== Effect of low-level phaB induction on the proteome of an engineered Escherichia coli redox selection strain ==

This compares an engineered Escherichia coli strain, whose growth depends on reoxidising NADPH, carrying a phaB plasmid with and without 0.05 mM IPTG. PhaB is an NADPH-dependent acetoacetyl-CoA reductase from a polyhydroxybutyrate pathway, so induction lets the cells spend NADPH on making 3-hydroxybutyrate. The uninduced culture carries the same plasmid, so differences reflect induced pathway expression and its metabolic consequences.

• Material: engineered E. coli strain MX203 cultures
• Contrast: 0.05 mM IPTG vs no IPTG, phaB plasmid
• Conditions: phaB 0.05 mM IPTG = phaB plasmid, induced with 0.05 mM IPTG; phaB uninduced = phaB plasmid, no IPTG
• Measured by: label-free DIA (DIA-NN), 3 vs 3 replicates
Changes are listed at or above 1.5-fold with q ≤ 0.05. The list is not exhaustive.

Of 1333 proteins tested, 72 were higher and 61 lower in “phaB 0.05 mM IPTG” than in “phaB uninduced”.

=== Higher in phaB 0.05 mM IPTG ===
Acetyl-CoA acetyltransferase (atoB) [P76461]: 20-fold; Uncharacterized HTH-type transcriptional regulator YeiE (yeiE) [P0ACR4]: 8.9-fold; Uncharacterized protein YdcH (ydcH) [P0ACW6]: 5-fold; Co-chaperone protein DjlA (djlA) [P31680]: 4.9-fold; UPF0250 protein YbeD (ybeD) [P0A8J4]: 4.8-fold; Glycerol dehydrogenase (gldA) [P0A9S5]: 4.2-fold; Acid stress chaperone HdeA (hdeA) [P0AES9]: 3.8-fold; Molybdate-binding protein ModA (modA) [P37329]: 3.7-fold.
UDP-4-amino-4-deoxy-L-arabinose--oxoglutarate aminotransferase (arnB) [P77690]: 3.3-fold; Acid stress chaperone HdeB (hdeB) [P0AET2]: 3.2-fold; Sulfate adenylyltransferase subunit 1 (cysN) [P23845]: 3-fold; Putative selenoprotein YdfZ (ydfZ) [P64463]: 3-fold; Glycine dehydrogenase (decarboxylating) (gcvP) [P33195]: 2.6-fold; Aspartate--ammonia ligase (asnA) [P00963]: 2.5-fold; Outer membrane protein W (ompW) [P0A915]: 2.5-fold; Cytochrome bd-I ubiquinol oxidase subunit 1 (cydA) [P0ABJ9]: 2.4-fold.
Isoaspartyl dipeptidase (iadA) [P39377]: 2.4-fold; Ferric uptake regulation protein (fur) [P0A9A9]: 2.3-fold; Respiratory nitrate reductase 1 alpha chain (narG) [P09152]: 2.3-fold; Uncharacterized protein YodD (yodD) [P64519]: 2.3-fold; Glutamate/aspartate import solute-binding protein (gltI) [P37902]: 2.3-fold; Universal stress protein F (uspF) [P37903]: 2.2-fold; Large ribosomal subunit protein bL31 (rpmE) [P0A7M9]: 2.2-fold; Universal stress protein UP12 (uspG) [P39177]: 2.2-fold.
Phosphate-binding protein PstS (pstS) [P0AG82]: 2.2-fold; UPF0482 protein YnfB (ynfB) [P76170]: 2.1-fold; Glutamate/aspartate import ATP-binding protein GltL (gltL) [P0AAG3]: 2.1-fold; Protein YgiW (ygiW) [P0ADU5]: 2.1-fold; Uncharacterized protein YecA (yecA) [P0AD05]: 2-fold; Glutamate decarboxylase alpha (gadA) [P69908]: 2-fold; Aspartate carbamoyltransferase regulatory chain (pyrI) [P0A7F3]: 2-fold; 3-demethoxyubiquinol 3-hydroxylase (ubiF) [P75728]: 2-fold.
Probable phosphatase YcdX (ycdX) [P75914]: 2-fold; Glutaredoxin 3 (grxC) [P0AC62]: 1.9-fold; Homoserine kinase (thrB) [P00547]: 1.9-fold; Bacterial non-heme ferritin (ftnA) [P0A998]: 1.9-fold; Transcription elongation factor GreA (greA) [P0A6W5]: 1.9-fold; Leucine-specific-binding protein (livK) [P04816]: 1.9-fold; Uncharacterized protein YccJ (yccJ) [P0AB14]: 1.9-fold; CTP synthase (pyrG) [P0A7E5]: 1.9-fold.
Glutamine-binding periplasmic protein (glnH) [P0AEQ3]: 1.9-fold; Major outer membrane lipoprotein Lpp (lpp) [P69776]: 1.8-fold; UPF0434 protein YcaR (ycaR) [P0AAZ7]: 1.8-fold; Catalase-peroxidase (katG) [P13029]: 1.8-fold; Cytochrome bd-I ubiquinol oxidase subunit 2 (cydB) [P0ABK2]: 1.8-fold; GTPase ObgE/CgtA (obgE) [P42641]: 1.8-fold; Cold shock-like protein CspE (cspE) [P0A972]: 1.8-fold; 3-dehydroquinate synthase (aroB) [P07639]: 1.8-fold.
Asparagine synthetase B [glutamine-hydrolyzing] (asnB) [P22106]: 1.8-fold; Aspartate carbamoyltransferase catalytic subunit (pyrB) [P0A786]: 1.8-fold; Acetate kinase (ackA) [P0A6A3]: 1.7-fold; UPF0301 protein YqgE (yqgE) [P0A8W5]: 1.7-fold; Cold shock protein CspA (cspA) [P0A9X9]: 1.7-fold; Acyl-[acyl-carrier-protein]--UDP-N-acetylglucosamine O-acyltransferase (lpxA) [P0A722]: 1.7-fold; Phosphoenolpyruvate carboxykinase (ATP) (pckA) [P22259]: 1.7-fold; Pyruvate kinase II (pykA) [P21599]: 1.7-fold.
Co-chaperonin GroES (groES) [P0A6F9]: 1.6-fold; Uncharacterized protein YfgD (yfgD) [P76569]: 1.6-fold; Bifunctional aspartokinase/homoserine dehydrogenase 1 (thrA) [P00561]: 1.6-fold; ATP-dependent protease subunit HslV (hslV) [P0A7B8]: 1.6-fold; Diaminopimelate epimerase (dapF) [P0A6K1]: 1.6-fold; Transcriptional regulator SlyA (slyA) [P0A8W2]: 1.6-fold; Galactitol 1-phosphate 5-dehydrogenase (gatD) [P0A9S3]: 1.6-fold; Uncharacterized N-acetyltransferase YhbS (yhbS) [P63417]: 1.6-fold.
Maltose/maltodextrin import ATP-binding protein MalK (malK) [P68187]: 1.6-fold; Ribose import binding protein RbsB (rbsB) [P02925]: 1.6-fold; Glutamate/gamma-aminobutyrate antiporter (gadC) [P63235]: 1.6-fold; Ammonium transporter AmtB (amtB) [P69681]: 1.6-fold; 4-alpha-glucanotransferase (malQ) [P15977]: 1.6-fold; RNA polymerase-binding transcription factor DksA (dksA) [P0ABS1]: 1.6-fold; Peptidase T (pepT) [P29745]: 1.5-fold; Maltose/maltodextrin-binding periplasmic protein (malE) [P0AEX9]: 1.5-fold.

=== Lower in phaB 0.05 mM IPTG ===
GDP-mannose 4,6-dehydratase (gmd) [P0AC88]: 72-fold; 2-methylisocitrate lyase (prpB) [P77541]: 51-fold; Glycolate oxidase subunit GlcE (glcE) [P52073]: 14-fold; Phosphomannomutase (manB) [P24175]: 12-fold; Thiazole synthase (thiG) [P30139]: 9.2-fold; Ribonuclease P protein component (rnpA) [P0A7Y8]: 8.6-fold; NADPH-dependent aldehyde reductase YqhD (yqhD) [Q46856]: 8.5-fold; GDP-L-fucose synthase (fcl) [P32055]: 8.4-fold; Putative polysaccharide export protein Wza (wza) [P0A930]: 7.1-fold; Antigen 43 (flu) [P39180]: 6.9-fold; Methylglyoxal reductase DkgA (dkgA) [Q46857]: 5.5-fold; Glycolate oxidase subunit GlcD (glcD) [P0AEP9]: 5.3-fold; Mannose-1-phosphate guanylyltransferase (manC) [P24174]: 4.8-fold; Uncharacterized HTH-type transcriptional regulator YdcI (ydcI) [P77171]: 4.8-fold; Protein YdeJ (ydeJ) [P31131]: 4.2-fold; Anthranilate synthase component 1 (trpE) [P00895]: 3.6-fold; Tyrosine-protein kinase wzc (wzc) [P76387]: 3.4-fold; Sulfur carrier protein ThiS adenylyltransferase (thiF) [P30138]: 3.4-fold; Putative carboxymethylenebutenolidase (ysgA) [P56262]: 3.3-fold; Phospho-2-dehydro-3-deoxyheptonate aldolase, Tyr-sensitive (aroF) [P00888]: 3.1-fold.
D-serine/D-alanine/glycine transporter (cycA) [P0AAE0]: 3-fold; Bifunctional protein TrpGD (trpGD) [P00904]: 3-fold; Oligopeptide transport ATP-binding protein OppF (oppF) [P77737]: 2.9-fold; L-aspartate oxidase (nadB) [P10902]: 2.8-fold; D-amino acid dehydrogenase (dadA) [P0A6J5]: 2.7-fold; Succinylornithine transaminase (astC) [P77581]: 2.6-fold; Spermidine/putrescine import ATP-binding protein PotA (potA) [P69874]: 2.5-fold; Tryptophan biosynthesis protein TrpCF (trpC) [P00909]: 2.4-fold; N5-carboxyaminoimidazole ribonucleotide synthase (purK) [P09029]: 2.4-fold; Uncharacterized oxidoreductase YghA (yghA) [P0AG84]: 2.3-fold; Sulfate-binding protein (sbp) [P0AG78]: 2.3-fold; Tryptophan synthase beta chain (trpB) [P0A879]: 2.3-fold; Signal peptidase I (lepB) [P00803]: 2.2-fold; UDP-glucose 6-dehydrogenase (ugd) [P76373]: 2.2-fold; Fructose-1,6-bisphosphatase class 1 (fbp) [P0A993]: 2.2-fold; Thiamine-phosphate synthase (thiE) [P30137]: 2.2-fold; Zinc import ATP-binding protein ZnuC (znuC) [P0A9X1]: 2.1-fold; sn-glycerol-3-phosphate-binding periplasmic protein UgpB (ugpB) [P0AG80]: 2-fold; Sulfate/thiosulfate import ATP-binding protein CysA (cysA) [P16676]: 1.9-fold; Endonuclease V (nfi) [P68739]: 1.9-fold.
tRNA (cytidine/uridine-2'-O-)-methyltransferase TrmJ (trmJ) [P0AE01]: 1.9-fold; Large ribosomal subunit protein bL31B (ykgM) [P0A7N1]: 1.9-fold; Malate synthase A (aceB) [P08997]: 1.8-fold; Catalase HPII (katE) [P21179]: 1.7-fold; Trehalose-6-phosphate synthase (otsA) [P31677]: 1.7-fold; Tryptophan synthase alpha chain (trpA) [P0A877]: 1.7-fold; DNA protection during starvation protein (dps) [P0ABT2]: 1.6-fold; Uncharacterized lipoprotein YbaY (ybaY) [P77717]: 1.6-fold; Hydroxymethylpyrimidine/phosphomethylpyrimidine kinase (thiD) [P76422]: 1.6-fold; Trehalose-6-phosphate phosphatase (otsB) [P31678]: 1.6-fold; Glutamate-pyruvate aminotransferase AlaC (alaC) [P77434]: 1.6-fold; Argininosuccinate lyase (argH) [P11447]: 1.6-fold; 5,10-methylenetetrahydrofolate reductase (metF) [P0AEZ1]: 1.6-fold; T-protein (tyrA) [P07023]: 1.6-fold; 3-aminoacrylate deaminase RutC (rutC) [P0AFQ5]: 1.5-fold; GTPase Der (der) [P0A6P5]: 1.5-fold; 1-deoxyxylulose-5-phosphate synthase YajO (yajO) [P77735]: 1.5-fold.

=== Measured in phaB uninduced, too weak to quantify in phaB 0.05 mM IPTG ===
2-methylcitrate dehydratase (prpD) [P77243]: 3/3 replicates; Uncharacterized lipoprotein YjbH (yjbH) [P32689]: 3/3 replicates; Quinolinate synthase (nadA) [P11458]: 3/3 replicates; 2-methylcitrate synthase (prpC) [P31660]: 3/3 replicates.

AtoB, the thiolase that supplies acetoacetyl-CoA, shows the largest increase. The NADPH-consuming reductases YqhD and DkgA decrease, which is consistent with PhaB taking over as the main NADPH sink. Colanic acid capsule enzymes (Gmd, ManB, Fcl, ManC, Wza, Wzc), glycolate oxidase, 2-methylcitrate cycle enzymes and tryptophan biosynthesis enzymes also decrease.